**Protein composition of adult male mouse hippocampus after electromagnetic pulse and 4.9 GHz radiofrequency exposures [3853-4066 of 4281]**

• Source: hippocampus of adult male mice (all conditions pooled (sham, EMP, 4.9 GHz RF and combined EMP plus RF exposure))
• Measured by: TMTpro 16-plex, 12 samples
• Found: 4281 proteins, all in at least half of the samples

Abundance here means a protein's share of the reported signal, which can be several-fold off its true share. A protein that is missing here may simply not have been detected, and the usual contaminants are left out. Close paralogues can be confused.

| rank | gene | protein id | protein name | abundance (ppm) |
| --- | --- | --- | --- | --- |
| 3853 | Camta1 | A2A891 | Calmodulin-binding transcription activator 1 | 11 |
| 3854 | Tbl1xr1 | Q8BHJ5 | F-box-like/WD repeat-containing protein TBL1XR1 | 11 |
| 3855 | Lgi3 | Q8K406 | Leucine-rich repeat LGI family member 3 | 11 |
| 3856 | Faf1 | P54731 | FAS-associated factor 1 | 11 |
| 3857 | Arhgef28 | P97433 | Rho guanine nucleotide exchange factor 28 | 11 |
| 3858 | Cxadr | P97792 | Coxsackievirus and adenovirus receptor homolog | 11 |
| 3859 | Gria4 | Q9Z2W8 | Glutamate receptor 4 | 11 |
| 3860 | Larp6 | Q8BN59 | La-related protein 6 | 11 |
| 3861 | Glcci1 | Q8K3I9 | Glucocorticoid-induced transcript 1 protein | 11 |
| 3862 | Ift74 | Q8BKE9 | Intraflagellar transport protein 74 homolog | 11 |
| 3863 | Serpini1 | O35684 | Neuroserpin | 11 |
| 3864 | Krit1 | Q6S5J6 | Krev interaction trapped protein 1 | 11 |
| 3865 | Cd99l2 | Q8BIF0 | CD99 antigen-like protein 2 | 11 |
| 3866 | Asphd2 | Q80VP9 | Aspartate beta-hydroxylase domain-containing protein 2 | 11 |
| 3867 | Acot1 | O55137 | Acyl-coenzyme A thioesterase 1 | 11 |
| 3868 | Morn4 | Q6PGF2 | MORN repeat-containing protein 4 | 11 |
| 3869 | Lrrc4c | Q8C031 | Leucine-rich repeat-containing protein 4C | 11 |
| 3870 | Fuom | Q8R2K1 | Fucose mutarotase | 11 |
| 3871 | Nup54 | Q8BTS4 | Nuclear pore complex protein Nup54 | 11 |
| 3872 | Tnfrsf21 | Q9EPU5 | Tumor necrosis factor receptor superfamily member 21 | 11 |
| 3873 | Supt5h | O55201 | Transcription elongation factor SPT5 | 11 |
| 3874 | Elfn1 | Q8C8T7 | Protein ELFN1 | 11 |
| 3875 | Papola | Q61183 | Poly(A) polymerase alpha | 11 |
| 3876 | Mboat2 | Q8R3I2 | Membrane-bound glycerophospholipid O-acyltransferase 2 | 11 |
| 3877 | Cyth2 | P63034 | Cytohesin-2 | 11 |
| 3878 | Rnf150 | Q5DTZ6 | RING finger protein 150 | 11 |
| 3879 | Grk3 | Q3UYH7 | G protein-coupled receptor kinase 3 | 11 |
| 3880 | Q8VE95 | Q8VE95 | UPF0598 protein C8orf82 homolog | 11 |
| 3881 | Lipa | Q9Z0M5 | Lysosomal acid lipase/cholesteryl ester hydrolase | 11 |
| 3882 | Ascc1 | Q9D8Z1 | Activating signal cointegrator 1 complex subunit 1 | 11 |
| 3883 | Cpne3 | Q8BT60 | Copine-3 | 11 |
| 3884 | Znf326 | O88291 | DBIRD complex subunit ZNF326 | 11 |
| 3885 | Tlcd4 | Q8CGF5 | TLC domain-containing protein 4 | 11 |
| 3886 | Wasf2 | Q8BH43 | Actin-binding protein WASF2 | 11 |
| 3887 | Wdr18 | Q4VBE8 | WD repeat-containing protein 18 | 11 |
| 3888 | Rftn1 | Q6A0D4 | Raftlin | 11 |
| 3889 | Ube3b | Q9ES34 | Ubiquitin-protein ligase E3B | 11 |
| 3890 | Itgam | P05555 | Integrin alpha-M | 11 |
| 3891 | Lpp | Q8BFW7 | Lipoma-preferred partner homolog | 11 |
| 3892 | Serpinh1 | P19324 | Serpin H1 | 11 |
| 3893 | Stambpl1 | Q76N33 | AMSH-like protease | 11 |
| 3894 | Arhgef18 | Q6P9R4 | Rho guanine nucleotide exchange factor 18 | 11 |
| 3895 | Akap9 | Q70FJ1 | A-kinase anchor protein 9 | 11 |
| 3896 | Plxna2 | P70207 | Plexin-A2 | 11 |
| 3897 | Abhd17b | Q7M759 | Alpha/beta hydrolase domain-containing protein 17B | 11 |
| 3898 | Phlpp1 | Q8CHE4 | PH domain leucine-rich repeat-containing protein phosphatase 1 | 11 |
| 3899 | Zbtb20 | Q8K0L9 | Zinc finger and BTB domain-containing protein 20 | 11 |
| 3900 | Cmtm4 | Q8CJ61 | CKLF-like MARVEL transmembrane domain-containing protein 4 | 11 |
| 3901 | Cnot10 | Q8BH15 | CCR4-NOT transcription complex subunit 10 | 11 |
| 3902 | Dph1 | Q5NCQ5 | 2-(3-amino-3-carboxypropyl)histidine synthase subunit 1 | 10 |
| 3903 | Dnmt1 | P13864 | DNA (cytosine-5)-methyltransferase 1 | 10 |
| 3904 | Mtus2 | Q3UHD3 | Microtubule-associated tumor suppressor candidate 2 homolog | 10 |
| 3905 | Serac1 | Q3U213 | Protein SERAC1 | 10 |
| 3906 | Kndc1 | Q0KK55 | Kinase non-catalytic C-lobe domain-containing protein 1 | 10 |
| 3907 | Nxn | P97346 | Nucleoredoxin | 10 |
| 3908 | C1qa | P98086 | Complement C1q subcomponent subunit A | 10 |
| 3909 | Wdr91 | Q7TMQ7 | WD repeat-containing protein 91 | 10 |
| 3910 | Cntnap5a | Q0V8T9 | Contactin-associated protein like 5-1 | 10 |
| 3911 | Hspa14 | Q99M31 | Heat shock 70 kDa protein 14 | 10 |
| 3912 | Khdrbs2 | Q9WU01 | KH domain-containing, RNA-binding, signal transduction-associated protein 2 | 10 |
| 3913 | Nat10 | Q8K224 | RNA cytidine acetyltransferase | 10 |
| 3914 | Ttc21b | Q0HA38 | Tetratricopeptide repeat protein 21B | 10 |
| 3915 | Usp8 | Q80U87 | Ubiquitin carboxyl-terminal hydrolase 8 | 10 |
| 3916 | Slc12a9 | Q99MR3 | Solute carrier family 12 member 9 | 10 |
| 3917 | Nacad | Q5SWP3 | NAC-alpha domain-containing protein 1 | 10 |
| 3918 | Tns2 | Q8CGB6 | Tensin-2 | 10 |
| 3919 | Nhp2 | Q9CRB2 | H/ACA ribonucleoprotein complex subunit 2 | 10 |
| 3920 | Nectin1 | Q9JKF6 | Nectin-1 | 10 |
| 3921 | Ubr3 | Q5U430 | E3 ubiquitin-protein ligase UBR3 | 10 |
| 3922 | Lzts1 | P60853 | Leucine zipper putative tumor suppressor 1 | 10 |
| 3923 | Hdac5 | Q9Z2V6 | Histone deacetylase 5 | 10 |
| 3924 | Tia1 | P52912 | Cytotoxic granule associated RNA binding protein TIA1 | 10 |
| 3925 | Rps6ka4 | Q9Z2B9 | Ribosomal protein S6 kinase alpha-4 | 10 |
| 3926 | Nudt16 | Q6P3D0 | U8 snoRNA-decapping enzyme | 10 |
| 3927 | Nrbp1 | Q99J45 | Nuclear receptor-binding protein | 10 |
| 3928 | Dnajc16 | Q80TN4 | DnaJ homolog subfamily C member 16 | 10 |
| 3929 | Zw10 | O54692 | Centromere/kinetochore protein zw10 homolog | 9.9 |
| 3930 | Ralgps2 | Q9ERD6 | Ras-specific guanine nucleotide-releasing factor RalGPS2 | 9.9 |
| 3931 | Epb41 | P48193 | Protein 4.1 | 9.9 |
| 3932 | Tamalin | Q9JJA9 | General receptor for phosphoinositides 1-associated scaffold protein | 9.9 |
| 3933 | Eif4enif1 | Q9EST3 | Eukaryotic translation initiation factor 4E transporter | 9.8 |
| 3934 | Tyw5 | A2RSX7 | tRNA wybutosine-synthesizing protein 5 | 9.8 |
| 3935 | Ddn | Q80TS7 | Dendrin | 9.8 |
| 3936 | Ikbkb | O88351 | Inhibitor of nuclear factor kappa-B kinase subunit beta | 9.8 |
| 3937 | Agps | Q8C0I1 | Alkyldihydroxyacetonephosphate synthase, peroxisomal | 9.7 |
| 3938 | Mgrn1 | Q9D074 | E3 ubiquitin-protein ligase MGRN1 | 9.7 |
| 3939 | Gsdme | Q9Z2D3 | Gasdermin-E | 9.7 |
| 3940 | Rnf185 | Q91YT2 | E3 ubiquitin-protein ligase RNF185 | 9.6 |
| 3941 | Mtrex | Q9CZU3 | Exosome RNA helicase MTR4 | 9.6 |
| 3942 | Tnrc6b | Q8BKI2 | Trinucleotide repeat-containing gene 6B protein | 9.6 |
| 3943 | Sec61a2 | Q9JLR1 | Protein transport protein Sec61 subunit alpha isoform 2 | 9.6 |
| 3944 | Maz | P56671 | Myc-associated zinc finger protein | 9.6 |
| 3945 | Chgb | P16014 | Secretogranin-1 | 9.6 |
| 3946 | Dkk3 | Q9QUN9 | Dickkopf-related protein 3 | 9.5 |
| 3947 | Ercc1 | P07903 | DNA excision repair protein ERCC-1 | 9.5 |
| 3948 | Il1rapl1 | P59823 | Interleukin-1 receptor accessory protein-like 1 | 9.5 |
| 3949 | Pard3 | Q99NH2 | Partitioning defective 3 homolog | 9.4 |
| 3950 | Supt6h | Q62383 | Transcription elongation factor SPT6 | 9.4 |
| 3951 | Mmaa | Q8C7H1 | Methylmalonic aciduria type A homolog, mitochondrial | 9.4 |
| 3952 | Tbc1d5 | Q80XQ2 | TBC1 domain family member 5 | 9.3 |
| 3953 | Dgat1 | Q9Z2A7 | Diacylglycerol O-acyltransferase 1 | 9.3 |
| 3954 | Jak1 | P52332 | Tyrosine-protein kinase JAK1 | 9.3 |
| 3955 | Nub1 | P54729 | NEDD8 ultimate buster 1 | 9.3 |
| 3956 | Znf512 | Q69Z99 | Zinc finger protein 512 | 9.3 |
| 3957 | Ube2j1 | Q9JJZ4 | Ubiquitin-conjugating enzyme E2 J1 | 9.2 |
| 3958 | Rpa1 | Q8VEE4 | Replication protein A 70 kDa DNA-binding subunit | 9.2 |
| 3959 | Ano8 | Q6PB70 | Anoctamin-8 | 9.1 |
| 3960 | Ric8a | Q3TIR3 | Chaperone Ric-8A | 9.1 |
| 3961 | Flywch1 | Q8CI03 | FLYWCH-type zinc finger-containing protein 1 | 9.1 |
| 3962 | Rbm17 | Q8JZX4 | Splicing factor 45 | 9.1 |
| 3963 | Ppp3cc | P48455 | Serine/threonine-protein phosphatase 2B catalytic subunit gamma isoform | 9.1 |
| 3964 | Spin1 | Q61142 | Spindlin-1 | 9.1 |
| 3965 | Gab2 | Q9Z1S8 | GRB2-associated-binding protein 2 | 9 |
| 3966 | Rras | P10833 | Ras-related protein R-Ras | 9 |
| 3967 | Ubtf | P25976 | Nucleolar transcription factor 1 | 9 |
| 3968 | Ntng2 | Q8R4F1 | Netrin-G2 | 9 |
| 3969 | Tial1 | P70318 | Nucleolysin TIAR | 9 |
| 3970 | Ttc38 | A3KMP2 | Tetratricopeptide repeat protein 38 | 8.9 |
| 3971 | Tmf1 | B9EKI3 | TATA element modulatory factor | 8.9 |
| 3972 | Tmeff1 | Q6PFE7 | Tomoregulin-1 | 8.9 |
| 3973 | Trappc13 | Q3TIR1 | Trafficking protein particle complex subunit 13 | 8.9 |
| 3974 | Endog | O08600 | Endonuclease G, mitochondrial | 8.9 |
| 3975 | Minpp1 | Q9Z2L6 | Multiple inositol polyphosphate phosphatase 1 | 8.9 |
| 3976 | Atp11c | Q9QZW0 | Phospholipid-transporting ATPase 11C | 8.8 |
| 3977 | Rnf11 | Q9QYK7 | RING finger protein 11 | 8.8 |
| 3978 | Tssc4 | Q9JHE7 | U5 small nuclear ribonucleoprotein TSSC4 | 8.8 |
| 3979 | Tor1a | Q9ER39 | Torsin-1A | 8.8 |
| 3980 | Dapk2 | Q8VDF3 | Death-associated protein kinase 2 | 8.7 |
| 3981 | Arid1a | A2BH40 | AT-rich interactive domain-containing protein 1A | 8.7 |
| 3982 | Adam15 | O88839 | Disintegrin and metalloproteinase domain-containing protein 15 | 8.7 |
| 3983 | Cd34 | Q64314 | Hematopoietic progenitor cell antigen CD34 | 8.7 |
| 3984 | Rbbp7 | Q60973 | Histone-binding protein RBBP7 | 8.7 |
| 3985 | Pogz | Q8BZH4 | Pogo transposable element with ZNF domain | 8.6 |
| 3986 | Mon1a | Q6PDG8 | Vacuolar fusion protein MON1 homolog A | 8.6 |
| 3987 | Irs2 | P81122 | Insulin receptor substrate 2 | 8.5 |
| 3988 | Pkn1 | P70268 | Serine/threonine-protein kinase N1 | 8.5 |
| 3989 | Eif2d | Q61211 | Eukaryotic translation initiation factor 2D | 8.5 |
| 3990 | Rab2b | P59279 | Ras-related protein Rab-2B | 8.5 |
| 3991 | Mtrfr | Q80VP5 | Mitochondrial translation release factor in rescue | 8.5 |
| 3992 | Rab13 | Q9DD03 | Ras-related protein Rab-13 | 8.4 |
| 3993 | Znfx1 | Q8R151 | NFX1-type zinc finger-containing protein 1 | 8.4 |
| 3994 | Itgb2 | P11835 | Integrin beta-2 | 8.4 |
| 3995 | Bcl11a | Q9QYE3 | BCL11 transcription factor A | 8.3 |
| 3996 | Myof | Q69ZN7 | Myoferlin | 8.3 |
| 3997 | Gfra1 | P97785 | GDNF family receptor alpha-1 | 8.3 |
| 3998 | Arhgef10l | A2AWP8 | Rho guanine nucleotide exchange factor 10-like protein | 8.3 |
| 3999 | Hcn3 | O88705 | Potassium/sodium hyperpolarization-activated cyclic nucleotide-gated channel 3 | 8.3 |
| 4000 | Sharpin | Q91WA6 | Sharpin | 8.2 |
| 4001 | Dhrs7 | Q9CXR1 | Dehydrogenase/reductase SDR family member 7 | 8.2 |
| 4002 | Map3k13 | Q1HKZ5 | Mitogen-activated protein kinase kinase kinase 13 | 8.2 |
| 4003 | Cdk5r2 | O35926 | Cyclin-dependent kinase 5 activator 2 | 8.1 |
| 4004 | Gnl3l | Q6PGG6 | Guanine nucleotide-binding protein-like 3-like protein | 8.1 |
| 4005 | Akr1b8 | P45377 | Aldose reductase-related protein 2 | 8.1 |
| 4006 | Diablo | Q9JIQ3 | Diablo IAP-binding mitochondrial protein | 8.1 |
| 4007 | Adam9 | Q61072 | Disintegrin and metalloproteinase domain-containing protein 9 | 8 |
| 4008 | Usp20 | Q8C6M1 | Ubiquitin carboxyl-terminal hydrolase 20 | 8 |
| 4009 | G3bp1 | P97855 | Ras GTPase-activating protein-binding protein 1 | 8 |
| 4010 | Ctu2 | Q3U308 | Cytoplasmic tRNA 2-thiolation protein 2 | 8 |
| 4011 | Csf1r | P09581 | Macrophage colony-stimulating factor 1 receptor | 8 |
| 4012 | Mospd1 | Q8VEL0 | Motile sperm domain-containing protein 1 | 8 |
| 4013 | Prickle1 | Q3U5C7 | Prickle-like protein 1 | 8 |
| 4014 | Agtpbp1 | Q641K1 | Cytosolic carboxypeptidase 1 | 8 |
| 4015 | Slc4a2 | P13808 | Anion exchange protein 2 | 7.9 |
| 4016 | Ncor2 | Q9WU42 | Nuclear receptor corepressor 2 | 7.9 |
| 4017 | Kif1b | Q60575 | Kinesin-like protein KIF1B | 7.9 |
| 4018 | Tor1aip1 | Q921T2 | Torsin-1A-interacting protein 1 | 7.8 |
| 4019 | Cast | P51125 | Calpastatin | 7.8 |
| 4020 | Zfyve21 | Q8VCM3 | Zinc finger FYVE domain-containing protein 21 | 7.8 |
| 4021 | Fgfr3 | Q61851 | Fibroblast growth factor receptor 3 | 7.8 |
| 4022 | Thoc6 | Q5U4D9 | THO complex subunit 6 homolog | 7.8 |
| 4023 | Zmym3 | Q9JLM4 | Zinc finger MYM-type protein 3 | 7.8 |
| 4024 | Emsy | Q8BMB0 | BRCA2-interacting transcriptional repressor EMSY | 7.8 |
| 4025 | Dcp1a | Q91YD3 | mRNA-decapping enzyme 1A | 7.8 |
| 4026 | Lysmd1 | Q9D0E3 | LysM and putative peptidoglycan-binding domain-containing protein 1 | 7.7 |
| 4027 | Gatm | Q9D964 | Glycine amidinotransferase, mitochondrial | 7.7 |
| 4028 | Hdac1 | O09106 | Histone deacetylase 1 | 7.7 |
| 4029 | Slc4a8 | Q8JZR6 | Electroneutral sodium bicarbonate exchanger 1 | 7.7 |
| 4030 | Stk32c | Q8QZV4 | Serine/threonine-protein kinase 32C | 7.7 |
| 4031 | Cwc22 | Q8C5N3 | Pre-mRNA-splicing factor CWC22 homolog | 7.7 |
| 4032 | Htr1a | Q64264 | 5-hydroxytryptamine receptor 1A | 7.7 |
| 4033 | Mios | Q8VE19 | GATOR2 complex protein MIOS | 7.6 |
| 4034 | Shisa4 | Q8CA71 | Protein shisa-4 | 7.6 |
| 4035 | Rell2 | Q8BRJ3 | RELT-like protein 2 | 7.6 |
| 4036 | Slc25a19 | Q9DAM5 | Mitochondrial thiamine pyrophosphate carrier | 7.6 |
| 4037 | Pbdc1 | Q9D0B6 | Protein PBDC1 | 7.6 |
| 4038 | Sgpp1 | Q9JI99 | Sphingosine-1-phosphate phosphatase 1 | 7.6 |
| 4039 | Rbm42 | Q91V81 | RNA-binding protein 42 | 7.5 |
| 4040 | Dguok | Q9QX60 | Deoxyguanosine kinase, mitochondrial | 7.5 |
| 4041 | Fig4 | Q91WF7 | Polyphosphoinositide phosphatase | 7.5 |
| 4042 | Dennd1a | Q8K382 | DENN domain-containing protein 1A | 7.5 |
| 4043 | Trmt6 | Q8CE96 | tRNA (adenine(58)-N(1))-methyltransferase non-catalytic subunit TRM6 | 7.4 |
| 4044 | Scrn2 | Q8VCA8 | Secernin-2 | 7.4 |
| 4045 | Dync2li1 | Q8K0T2 | Cytoplasmic dynein 2 light intermediate chain 1 | 7.4 |
| 4046 | Ccar1 | Q8CH18 | Cell division cycle and apoptosis regulator protein 1 | 7.3 |
| 4047 | Sntb2 | Q61235 | Beta-2-syntrophin | 7.3 |
| 4048 | Slc25a16 | Q8C0K5 | Solute carrier family 25 member 16 | 7.3 |
| 4049 | Cdk11b | P24788 | Cyclin-dependent kinase 11B | 7.3 |
| 4050 | Kifc2 | O08672 | Kinesin-like protein KIFC2 | 7.2 |
| 4051 | Tbrg4 | Q91YM4 | FAST kinase domain-containing protein 4 | 7.2 |
| 4052 | Tab3 | Q571K4 | TGF-beta-activated kinase 1 and MAP3K7-binding protein 3 | 7.2 |
| 4053 | Thoc5 | Q8BKT7 | THO complex subunit 5 homolog | 7.2 |
| 4054 | Nhsl1 | Q8CAF4 | NHS-like protein 1 | 7.2 |
| 4055 | Xpot | Q9CRT8 | Exportin-T | 7.2 |
| 4056 | Fut8 | Q9WTS2 | Alpha-(1,6)-fucosyltransferase | 7.2 |
| 4057 | Clip3 | B9EHT4 | CAP-Gly domain-containing linker protein 3 | 7.2 |
| 4058 | Rock1 | P70335 | Rho-associated protein kinase 1 | 7.2 |
| 4059 | Mia2 | Q91ZV0 | Melanoma inhibitory activity protein 2 | 7.2 |
| 4060 | Nup35 | Q8R4R6 | Nucleoporin NUP35 | 7.1 |
| 4061 | Aldh1l2 | Q8K009 | Mitochondrial 10-formyltetrahydrofolate dehydrogenase | 7.1 |
| 4062 | Pcna | P17918 | Proliferating cell nuclear antigen | 7.1 |
| 4063 | Dzip3 | Q7TPV2 | E3 ubiquitin-protein ligase DZIP3 | 7.1 |
| 4064 | Bmpr2 | O35607 | Bone morphogenetic protein receptor type-2 | 7.1 |
| 4065 | Pld2 | P97813 | Phospholipase D2 | 7 |
| 4066 | Tyro3 | P55144 | Tyrosine-protein kinase receptor TYRO3 | 7 |